== Iron deprivation with deferoxamine in Toxoplasma gondii GT1 tachyzoites (1 to 184 of 738) ==

Deferoxamine is a chelator that binds iron and removes it from use. Human foreskin fibroblasts were treated with it for 24 hours before infection and kept in it while GT1 tachyzoites grew inside them for a further 24 hours; control parasites grew in untreated fibroblasts. Parasites were then purified away from host material and their proteomes compared by label-free mass spectrometry. Because Toxoplasma takes all of its iron from the host cell, this tests how the parasite adapts to iron scarcity.

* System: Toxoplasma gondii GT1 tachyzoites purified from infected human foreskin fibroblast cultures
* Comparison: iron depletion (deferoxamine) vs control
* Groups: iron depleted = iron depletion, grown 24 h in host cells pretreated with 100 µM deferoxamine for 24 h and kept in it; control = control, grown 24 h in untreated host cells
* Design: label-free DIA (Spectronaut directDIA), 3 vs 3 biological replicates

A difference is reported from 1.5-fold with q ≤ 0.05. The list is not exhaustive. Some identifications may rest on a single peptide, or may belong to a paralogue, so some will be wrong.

Of 5207 proteins compared, 267 were higher and 471 lower in “iron depleted” than in “control”.

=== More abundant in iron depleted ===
* TGGT1_209920B PAN domain-containing protein [transcript=TGGT1_209920B-t26_1]	33x, 2/2 agree
* TGGT1_258550 SAG-related sequence SRS28 [transcript=TGGT1_258550-t26_1]	32x, 3/3 agree
* TGGT1_248820 hypothetical protein [transcript=TGGT1_248820-t26_1]	24x, 3/3 agree
* TGGT1_209755A hypothetical protein [transcript=TGGT1_209755A-t26_1]	15x, 3/3 agree
* TGGT1_321470 SAG-related sequence SRS12D [transcript=TGGT1_321470-t26_1]	15x, 3/3 agree
* TGGT1_238440 SAG-related sequence SRS22A [transcript=TGGT1_238440-t26_1]	12x, 3/3 agree
* TGGT1_273595 hypothetical protein [transcript=TGGT1_273595-t26_1]	8.6x, 2/2 agree
* TGGT1_275660 hypothetical protein [transcript=TGGT1_275660-t26_1]	7.3x, 3/3 agree
* TGGT1_237070 hypothetical protein [transcript=TGGT1_237070-t26_1]	6.5x, 3/3 agree
* TGGT1_224760 SAG-related sequence SRS40E [transcript=TGGT1_224760-t26_1]	4.8x, 3/3 agree
* TGGT1_254330 lipase [transcript=TGGT1_254330-t26_1]	4.5x, 3/3 agree
* TGGT1_201180A hypothetical protein [transcript=TGGT1_201180A-t26_1]	4.4x, 3/3 agree
* TGGT1_308093 rhoptry kinase family protein (incomplete catalytic triad) [transcript=TGGT1_308093-t26_1]	3.9x, 3/3 agree
* TGGT1_411350 rhoptry kinase family (incomplete catalytic triad) protein [transcript=TGGT1_411350-t26_1]	3.8x, 3/3 agree
* TGGT1_225120 hypothetical protein [transcript=TGGT1_225120-t26_1]	3.7x, 3/3 agree
* TGGT1_244260 hypothetical protein [transcript=TGGT1_244260-t26_1]	3.6x, 3/3 agree
* TGGT1_286000 hypothetical protein [transcript=TGGT1_286000-t26_1]	3.6x, 3/3 agree
* TGGT1_306455 hypothetical protein [transcript=TGGT1_306455-t26_1]	3.6x, 3/3 agree
* TGGT1_243382 hypothetical protein [transcript=TGGT1_243382-t26_1]	3.4x, 3/3 agree
* TGGT1_260000 hypothetical protein [transcript=TGGT1_260000-t26_1]	3.3x, 3/3 agree
* TGGT1_290180 AP2 domain transcription factor AP2IX-6 [transcript=TGGT1_290180-t26_1]	3.2x, 3/3 agree
* TGGT1_208450 protease inhibitor PI2 [transcript=TGGT1_208450-t26_1]	3.2x, 3/3 agree
* TGGT1_272370 hypothetical protein [transcript=TGGT1_272370-t26_1]	3.2x, 3/3 agree
* TGGT1_363940 putative transmembrane protein [transcript=TGGT1_363940-t26_1]	3.2x, 3/3 agree
* TGGT1_247530 hypothetical protein [transcript=TGGT1_247530-t26_1]	3.1x, 3/3 agree
* TGGT1_321480 SAG-related sequence SRS12B [transcript=TGGT1_321480-t26_1]	3.1x, 3/3 agree
* TGGT1_275460 hypothetical protein [transcript=TGGT1_275460-t26_1]	3x, 3/3 agree
* TGGT1_229930 p25-alpha family protein [transcript=TGGT1_229930-t26_1]	3x, 3/3 agree
* TGGT1_217510 hypothetical protein [transcript=TGGT1_217510-t26_1]	2.9x, 3/3 agree
* TGGT1_239600 rhoptry kinase family protein ROP23 (incomplete catalytic triad) [transcript=TGGT1_239600-t26_1]	2.9x, 3/3 agree
* TGGT1_313700 hypothetical protein [transcript=TGGT1_313700-t26_1]	2.8x, 3/3 agree
* TGGT1_305930 hypothetical protein [transcript=TGGT1_305930-t26_1]	2.8x, 3/3 agree
* TGGT1_293420 transporter, major facilitator family protein [transcript=TGGT1_293420-t26_1]	2.8x, 3/3 agree
* TGGT1_222880 hypothetical protein [transcript=TGGT1_222880-t26_1]	2.7x, 3/3 agree
* TGGT1_268790 hypothetical protein [transcript=TGGT1_268790-t26_1]	2.7x, 3/3 agree
* TGGT1_254720 dense granule protein GRA8 [transcript=TGGT1_254720-t26_1]	2.6x, 3/3 agree
* TGGT1_244530 hypothetical protein [transcript=TGGT1_244530-t26_1]	2.6x, 3/3 agree
* TGGT1_270800 GAF domain-containing protein [transcript=TGGT1_270800-t26_1]	2.6x, 3/3 agree
* TGGT1_213280 SAG-related sequence SRS25 [transcript=TGGT1_213280-t26_1]	2.6x, 3/3 agree
* TGGT1_236890 hypothetical protein [transcript=TGGT1_236890-t26_1]	2.6x, 3/3 agree
* TGGT1_248140 hypothetical protein [transcript=TGGT1_248140-t26_1]	2.6x, 3/3 agree
* TGGT1_277230 hypothetical protein [transcript=TGGT1_277230-t26_1]	2.6x, 3/3 agree
* TGGT1_286130 hypothetical protein [transcript=TGGT1_286130-t26_1]	2.5x, 3/3 agree
* TGGT1_207680 putative suppressor of kinetochore protein 1 [transcript=TGGT1_207680-t26_1]	2.5x, 3/3 agree
* TGGT1_248180 hypothetical protein [transcript=TGGT1_248180-t26_1]	2.5x, 3/3 agree
* TGGT1_200240 microneme protein MIC17B [transcript=TGGT1_200240-t26_1]	2.5x, 3/3 agree
* TGGT1_247960 hypothetical protein [transcript=TGGT1_247960-t26_1]	2.5x, 3/3 agree
* TGGT1_239890 SCP family extracellular subfamily protein [transcript=TGGT1_239890-t26_1]	2.4x, 3/3 agree
* TGGT1_308970 hypothetical protein [transcript=TGGT1_308970-t26_1]	2.4x, 3/3 agree
* TGGT1_266730 leucyl-tRNA synthetase (LeuRS2) [transcript=TGGT1_266730-t26_1]	2.4x, 3/3 agree
* TGGT1_288000 hypothetical protein [transcript=TGGT1_288000-t26_1]	2.4x, 3/3 agree
* TGGT1_230160 hypothetical protein [transcript=TGGT1_230160-t26_1]	2.4x, 3/3 agree
* TGGT1_249030 endonuclease/exonuclease/phosphatase family protein [transcript=TGGT1_249030-t26_1]	2.4x, 3/3 agree
* TGGT1_272520 hypothetical protein [transcript=TGGT1_272520-t26_1]	2.4x, 3/3 agree
* TGGT1_213067 hypothetical protein [transcript=TGGT1_213067-t26_1]	2.3x, 3/3 agree
* TGGT1_292260 SAG-related sequence SRS36B [transcript=TGGT1_292260-t26_1]	2.3x, 3/3 agree
* TGGT1_216190 hypothetical protein [transcript=TGGT1_216190-t26_1]	2.3x, 3/3 agree
* TGGT1_241240 hypothetical protein [transcript=TGGT1_241240-t26_1]	2.3x, 3/3 agree
* TGGT1_309760 hypothetical protein [transcript=TGGT1_309760-t26_1]	2.2x, 3/3 agree
* TGGT1_215680 SAG-related sequence SRS18 [transcript=TGGT1_215680-t26_1]	2.2x, 3/3 agree
* TGGT1_222370 SAG-related sequence SRS13 [transcript=TGGT1_222370-t26_1]	2.2x, 3/3 agree
* TGGT1_213050 hypothetical protein [transcript=TGGT1_213050-t26_1]	2.2x, 3/3 agree
* TGGT1_243350 gamma-glutamyl hydrolase [transcript=TGGT1_243350-t26_1]	2.2x, 3/3 agree
* TGGT1_204050 subtilisin SUB1 [transcript=TGGT1_204050-t26_1]	2.2x, 3/3 agree
* TGGT1_294970 hypothetical protein [transcript=TGGT1_294970-t26_1]	2.2x, 3/3 agree
* TGGT1_279100 hypothetical protein [transcript=TGGT1_279100-t26_1]	2.2x, 3/3 agree
* TGGT1_203310 dense granule protein GRA7 [transcript=TGGT1_203310-t26_1]	2.1x, 3/3 agree
* TGGT1_321360 clustered-asparagine-rich protein [transcript=TGGT1_321360-t26_1]	2.1x, 3/3 agree
* TGGT1_259830 diacylglycerol kinase catalytic domain-containing protein [transcript=TGGT1_259830-t26_1]	2.1x, 3/3 agree
* TGGT1_281930 SAG-related sequence SRS39 [transcript=TGGT1_281930-t26_1]	2.1x, 3/3 agree
* TGGT1_229390 hypothetical protein [transcript=TGGT1_229390-t26_1]	2.1x, 3/3 agree
* TGGT1_205625 hypothetical protein [transcript=TGGT1_205625-t26_1]	2.1x, 3/3 agree
* TGGT1_217530 hypothetical protein [transcript=TGGT1_217530-t26_1]	2.1x, 3/3 agree
* TGGT1_236010 prenylcysteine oxidase [transcript=TGGT1_236010-t26_1]	2.1x, 3/3 agree
* TGGT1_270700 hypothetical protein [transcript=TGGT1_270700-t26_1]	2.1x, 3/3 agree

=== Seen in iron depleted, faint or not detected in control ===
* TGGT1_410600 putative cAMP-dependent protein kinase [transcript=TGGT1_410600-t26_1]	3/3 replicates
* TGGT1_262110 hypothetical protein [transcript=TGGT1_262110-t26_1]	3/3 replicates

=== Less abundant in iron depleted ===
* TGGT1_246140 hypothetical protein [transcript=TGGT1_246140-t26_1]	79x, 2/2 agree
* TGGT1_207820 putative cell-cycle-associated protein kinase MAPK [transcript=TGGT1_207820-t26_1]	56x, 2/2 agree
* TGGT1_310280 Phosphoethanolamine-cytidyltransferase [transcript=TGGT1_310280-t26_1]	40x, 3/3 agree
* TGGT1_281960 hypothetical protein [transcript=TGGT1_281960-t26_1]	32x, 2/2 agree
* TGGT1_255940 hypothetical protein [transcript=TGGT1_255940-t26_1]	22x, 3/3 agree
* TGGT1_266366 BT1 family protein [transcript=TGGT1_266366-t26_1]	18x, 2/2 agree
* TGGT1_270900 ATPase, AAA family protein [transcript=TGGT1_270900-t26_1]	13x, 3/3 agree
* TGGT1_216950 helicase [transcript=TGGT1_216950-t26_1]	13x, 3/3 agree
* TGGT1_249950 Mak16 protein [transcript=TGGT1_249950-t26_1]	12x, 3/3 agree
* TGGT1_246800 putative acylaminoacyl-peptidase [transcript=TGGT1_246800-t26_1]	12x, 2/2 agree
* TGGT1_321550 hypothetical protein [transcript=TGGT1_321550-t26_1]	11x, 2/2 agree
* TGGT1_217700 AP2 domain transcription factor AP2XII-2 [transcript=TGGT1_217700-t26_1]	11x, 2/2 agree
* TGGT1_281510 putative ribonuclease H1 large subunit [transcript=TGGT1_281510-t26_1]	11x, 2/2 agree
* TGGT1_216470 hypothetical protein [transcript=TGGT1_216470-t26_1]	10x, 3/3 agree
* TGGT1_224130 hypothetical protein [transcript=TGGT1_224130-t26_1]	10x, 3/3 agree
* TGGT1_251410 tetratricopeptide repeat-containing protein [transcript=TGGT1_251410-t26_1]	10x, 3/3 agree
* TGGT1_232500 hypothetical protein [transcript=TGGT1_232500-t26_1]	9.8x, 2/2 agree
* TGGT1_270760 asparagine synthase [transcript=TGGT1_270760-t26_1]	9.7x, 3/3 agree
* TGGT1_253850 hypothetical protein [transcript=TGGT1_253850-t26_1]	9.4x, 3/3 agree
* TGGT1_262840 hypothetical protein [transcript=TGGT1_262840-t26_1]	9.4x, 2/2 agree
* TGGT1_215990 putative helicase [transcript=TGGT1_215990-t26_1]	8.6x, 2/2 agree
* TGGT1_312500 hypothetical protein [transcript=TGGT1_312500-t26_1]	8.5x, 3/3 agree
* TGGT1_283820 glycine cleavage T-protein (aminomethyl transferase) domain-containing protein [transcript=TGGT1_283820-t26_1]	8.5x, 2/2 agree
* TGGT1_278815 hypothetical protein [transcript=TGGT1_278815-t26_1]	8.2x, 2/2 agree
* TGGT1_273140 radical SAM methylthiotransferase, MiaB/RimO family protein [transcript=TGGT1_273140-t26_1]	8.2x, 3/3 agree
* TGGT1_208570 putative ubiquitin conjugating enzyme E2 [transcript=TGGT1_208570-t26_1]	8.2x, 3/3 agree
* TGGT1_251600 putative IMP4 family U3 small nucleolar ribonucleoprotein (snoRNP) [transcript=TGGT1_251600-t26_1]	8.2x, 3/3 agree
* TGGT1_300270 hypothetical protein [transcript=TGGT1_300270-t26_1]	8x, 3/3 agree
* TGGT1_292140 NIMA-related protein kinase NIMA1 [transcript=TGGT1_292140-t26_1]	7.8x, 2/2 agree
* TGGT1_217500 HMG (high mobility group) box domain-containing protein [transcript=TGGT1_217500-t26_1]	7.7x, 3/3 agree
* TGGT1_285480 hypothetical protein [transcript=TGGT1_285480-t26_1]	7.7x, 2/2 agree
* TGGT1_202430 hypothetical protein [transcript=TGGT1_202430-t26_1]	7.5x, 2/2 agree
* TGGT1_281900 SET domain containing lysine methyltransferase KMTox [transcript=TGGT1_281900-t26_1]	7.5x, 3/3 agree
* TGGT1_291900 Ydr279p family (RNase H2 complex component) protein [transcript=TGGT1_291900-t26_1]	7.4x, 3/3 agree
* TGGT1_202640 RNA pseudouridine synthase superfamily protein [transcript=TGGT1_202640-t26_1]	7.3x, 2/2 agree
* TGGT1_268680 hypothetical protein [transcript=TGGT1_268680-t26_1]	7.2x, 2/2 agree
* TGGT1_310730 hypothetical protein [transcript=TGGT1_310730-t26_1]	7.2x, 2/2 agree
* TGGT1_239830 TBC domain-containing protein [transcript=TGGT1_239830-t26_1]	7.2x, 2/2 agree
* TGGT1_267540 AGC kinase [transcript=TGGT1_267540-t26_1]	7.1x, 2/2 agree
* TGGT1_216840 hypothetical protein [transcript=TGGT1_216840-t26_1]	6.9x, 3/3 agree
* TGGT1_271370 hypothetical protein [transcript=TGGT1_271370-t26_1]	6.8x, 3/3 agree
* TGGT1_286640 [transcript=TGGT1_286640-t26_1]	6.6x, 2/2 agree
* TGGT1_278280 WD domain, G-beta repeat-containing protein [transcript=TGGT1_278280-t26_1]	6.6x, 3/3 agree
* TGGT1_216390 RNA methyltransferase, TrmH family protein [transcript=TGGT1_216390-t26_1]	6.4x, 3/3 agree
* TGGT1_254890 hypothetical protein [transcript=TGGT1_254890-t26_1]	6.4x, 3/3 agree
* TGGT1_315660 hypothetical protein [transcript=TGGT1_315660-t26_1]	6.3x, 2/2 agree
* TGGT1_224970 nucleolar protein [transcript=TGGT1_224970-t26_1]	6.2x, 3/3 agree
* TGGT1_202410 hypothetical protein [transcript=TGGT1_202410-t26_1]	6.2x, 3/3 agree
* TGGT1_233470 hypothetical protein [transcript=TGGT1_233470-t26_1]	6.1x, 3/3 agree
* TGGT1_228320 hypothetical protein [transcript=TGGT1_228320-t26_1]	6.1x, 2/2 agree
* TGGT1_212800 hypothetical protein [transcript=TGGT1_212800-t26_1]	6x, 3/3 agree
* TGGT1_232220 SWIB/MDM2 domain-containing protein [transcript=TGGT1_232220-t26_1]	5.6x, 2/2 agree
* TGGT1_240070 RNA recognition motif-containing protein [transcript=TGGT1_240070-t26_1]	5.5x, 3/3 agree
* TGGT1_289980 HAD hydrolase, family IIA protein [transcript=TGGT1_289980-t26_1]	5.5x, 3/3 agree
* TGGT1_205650 AP2 domain transcription factor AP2VIIa-3 [transcript=TGGT1_205650-t26_1]	5.4x, 3/3 agree
* TGGT1_211730 histone lysine methyltransferase SET8 [transcript=TGGT1_211730-t26_1]	5.2x, 3/3 agree
* TGGT1_223570 hypothetical protein [transcript=TGGT1_223570-t26_1]	5.1x, 3/3 agree
* TGGT1_227260 RIO1 family protein [transcript=TGGT1_227260-t26_1]	5x, 3/3 agree
* TGGT1_288540 nucleoside transporter protein [transcript=TGGT1_288540-t26_1]	5x, 3/3 agree
* TGGT1_285540 DNA-directed DNA polymerase [transcript=TGGT1_285540-t26_1]	4.9x, 3/3 agree
* TGGT1_249200 Ctr copper transporter family protein [transcript=TGGT1_249200-t26_1]	4.8x, 3/3 agree
* TGGT1_294640 ribonucleoside-diphosphate reductase large chain [transcript=TGGT1_294640-t26_1]	4.8x, 3/3 agree
* TGGT1_260680 putative small subunit DNA primase [transcript=TGGT1_260680-t26_1]	4.8x, 3/3 agree
* TGGT1_223900 hypothetical protein [transcript=TGGT1_223900-t26_1]	4.8x, 3/3 agree
* TGGT1_255215 hypothetical protein [transcript=TGGT1_255215-t26_1]	4.7x, 2/2 agree
* TGGT1_309380 [transcript=TGGT1_309380-t26_1]	4.7x, 3/3 agree
* TGGT1_253990 hypothetical protein [transcript=TGGT1_253990-t26_1]	4.7x, 3/3 agree
* TGGT1_234990 hypothetical protein [transcript=TGGT1_234990-t26_1]	4.6x, 3/3 agree
* TGGT1_315950 zinc finger, C3HC4 type (RING finger) domain-containing protein [transcript=TGGT1_315950-t26_1]	4.6x, 3/3 agree
* TGGT1_269910 putative transcription factor C2H2 [transcript=TGGT1_269910-t26_1]	4.6x, 2/2 agree
* TGGT1_265400 hypothetical protein [transcript=TGGT1_265400-t26_1]	4.6x, 3/3 agree
* TGGT1_224210 hypothetical protein [transcript=TGGT1_224210-t26_1]	4.6x, 3/3 agree
* TGGT1_279360 hypothetical protein [transcript=TGGT1_279360-t26_1]	4.5x, 3/3 agree
* TGGT1_308050 thioredoxin domain-containing protein [transcript=TGGT1_308050-t26_1]	4.5x, 3/3 agree
* TGGT1_268176 hypothetical protein [transcript=TGGT1_268176-t26_1]	4.4x, 2/2 agree

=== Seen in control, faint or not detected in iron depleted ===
* TGGT1_275610 protein kinase, other [transcript=TGGT1_275610-t26_1]	3/3 replicates
* TGGT1_235370 hypothetical protein [transcript=TGGT1_235370-t26_1]	3/3 replicates
* TGGT1_289490 serine/threonine specific protein phosphatase [transcript=TGGT1_289490-t26_1]	3/3 replicates
* TGGT1_293460 ATP-dependent DNA ligase domain-containing protein [transcript=TGGT1_293460-t26_1]	3/3 replicates
* TGGT1_243750 tetratricopeptide repeat-containing protein [transcript=TGGT1_243750-t26_1]	3/3 replicates
* TGGT1_244190 hypothetical protein [transcript=TGGT1_244190-t26_1]	3/3 replicates
* TGGT1_212780 hypothetical protein [transcript=TGGT1_212780-t26_1]	3/3 replicates
* TGGT1_210280 PEK kinase [transcript=TGGT1_210280-t26_1]	3/3 replicates
* TGGT1_209770 putative helicase [transcript=TGGT1_209770-t26_1]	3/3 replicates
* TGGT1_271960 hypothetical protein [transcript=TGGT1_271960-t26_1]	3/3 replicates
* TGGT1_239290 hypothetical protein [transcript=TGGT1_239290-t26_1]	3/3 replicates
* TGGT1_219100 cyclin-dependent kinase regulatory subunit protein [transcript=TGGT1_219100-t26_1]	3/3 replicates
* TGGT1_240255 hypothetical protein [transcript=TGGT1_240255-t26_1]	3/3 replicates
* TGGT1_225108 SNF7 family protein [transcript=TGGT1_225108-t26_1]	3/3 replicates
* TGGT1_311740 hypothetical protein [transcript=TGGT1_311740-t26_1]	3/3 replicates
* TGGT1_275640 hypothetical protein [transcript=TGGT1_275640-t26_1]	3/3 replicates
* TGGT1_223450B ubiquitin carboxyl-terminal hydrolase [transcript=TGGT1_223450B-t26_1]	3/3 replicates
* TGGT1_262650 WD domain, G-beta repeat-containing protein [transcript=TGGT1_262650-t26_1]	3/3 replicates
* TGGT1_222030 hypothetical protein [transcript=TGGT1_222030-t26_1]	3/3 replicates
* TGGT1_265380 tetratricopeptide repeat (TPR)-/ U-box domain-containing protein [transcript=TGGT1_265380-t26_1]	3/3 replicates
* TGGT1_315600 MCM2/3/5 family protein [transcript=TGGT1_315600-t26_1]	3/3 replicates
* TGGT1_233090 XPG N-terminal domain-containing protein [transcript=TGGT1_233090-t26_1]	3/3 replicates
* TGGT1_299820 hypothetical protein [transcript=TGGT1_299820-t26_1]	3/3 replicates
* TGGT1_319580 hypothetical protein [transcript=TGGT1_319580-t26_1]	3/3 replicates
* TGGT1_248530 FATC domain-containing protein [transcript=TGGT1_248530-t26_1]	3/3 replicates
* TGGT1_216760 RNA pseudouridine synthase superfamily protein [transcript=TGGT1_216760-t26_1]	3/3 replicates
* TGGT1_218550 PIK3R4 kinase-related protein [transcript=TGGT1_218550-t26_1]	3/3 replicates
* TGGT1_221270 oxidoreductase, 2OG-Fe(II) oxygenase family protein [transcript=TGGT1_221270-t26_1]	3/3 replicates
* TGGT1_248780 SRR1 protein [transcript=TGGT1_248780-t26_1]	3/3 replicates
* TGGT1_285990 Filamin/ABP280 repeat-containing protein [transcript=TGGT1_285990-t26_1]	3/3 replicates
* TGGT1_257540 hypothetical protein [transcript=TGGT1_257540-t26_1]	3/3 replicates
* TGGT1_216430 TBC domain-containing protein [transcript=TGGT1_216430-t26_1]	3/3 replicates

Several SAG-related surface antigens (SRS28, SRS12D, SRS22A, SRS40E, SRS12B) and the transcription factor AP2IX-6 are higher under iron deprivation. This may reflect a stress-associated shift in surface antigen expression. Lower proteins include ribosome biogenesis factors such as Mak16 and an IMP4-family U3 snoRNP protein, several helicases and cell-cycle kinases such as MAPK and NIMA1, consistent with slowed growth; deferoxamine also acts on the host cell, so some changes may be indirect.